== Bos taurus Alpha-2-HS-glycoprotein (AHSG) ==

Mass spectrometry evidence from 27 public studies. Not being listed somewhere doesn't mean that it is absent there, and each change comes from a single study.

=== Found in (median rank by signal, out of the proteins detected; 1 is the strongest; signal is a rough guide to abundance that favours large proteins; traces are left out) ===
- blood serum — rank 3 of 400 (1 study)
- vitreous humor — rank 38 of 1200 (1 study)
- blood plasma — rank 19 of 220 (2 studies, 16 to 22)
- long bone — rank 13 of 90 (1 study)
- anterior pituitary — rank 150 of 3800 (1 study)
- testis — rank 200 of 4400 (1 study)
- kefir (microbial community with Bos taurus) — rank 73 of 390 (1 study)
- milk (Bos mutus with Bos taurus) — rank 76 of 410 (1 study)
- corpus luteum — rank 160 of 1700 (1 study)
- milk — rank 82 of 410 (2 studies, 61 to 100)
- yogurt (microbial community with Bos taurus) — rank 110 of 580 (1 study)
- sour cream (microbial community with Bos taurus) — rank 100 of 400 (1 study)
- cottage cheese (microbial community with Bos taurus) — rank 140 of 700 (1 study)
- foodcrust — rank 86 of 230 (1 study)
- rumen epithelium — rank 320 of 3000 (1 study)
- skeletal muscle — rank 260 of 940 (1 study)
- cumulus cells — rank 410 of 2100 (1 study)
- arcuate nucleus — rank 590 of 4300 (1 study)
- submandibular gland — rank 680 of 3100 (1 study)
- Brie cheese (microbial community with Bos taurus) — rank 490 of 1400 (1 study)
- kidney — rank 960 of 5200 (1 study)
- embryo — rank 560 of 1700 (1 study)
- longissimus thoracis muscle — rank 330 of 600 (1 study)

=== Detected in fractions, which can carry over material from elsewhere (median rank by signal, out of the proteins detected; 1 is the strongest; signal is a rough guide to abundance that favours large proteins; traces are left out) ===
- fetal bovine serum, small extracellular vesicles — rank 4 of 800 (1 study)
- bone, guanidine HCl extract — rank 4 of 620 (1 study)
- bone, hydroxylamine extract — rank 4 of 410 (1 study)
- blood serum, filter-retained particles — rank 7 of 1100 (1 study)
- bone, hydroxylamine extract of residue — rank 5 of 290 (1 study)
- vitreous humor, extracellular vesicles — rank 33 of 970 (1 study)
- uterine fluid, extracellular vesicles — rank 52 of 2100 (1 study)
- milk, extracellular vesicles — rank 38 of 490 (1 study)
- infant formula, extracellular vesicles — rank 91 of 480 (1 study)
- ovarian cortex, decellularized extracellular matrix — rank 460 of 1900 (1 study)
- ovarian medulla, decellularized extracellular matrix — rank 590 of 2200 (1 study)

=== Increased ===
- skimmed milk of mid-lactation Holstein cows; 5 days of high-intensity feed restriction vs before restriction: 2-fold (n=8)

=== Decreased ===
- small extracellular vesicles isolated by ultracentrifugation from foetal bovine serum; heat inactivation after EV depletion vs no heat inactivation: 3.4-fold (n=3)
- small extracellular vesicles isolated by ultracentrifugation from foetal bovine serum; heat inactivation after EV depletion vs heat inactivation before EV depletion: 4.7-fold (n=3)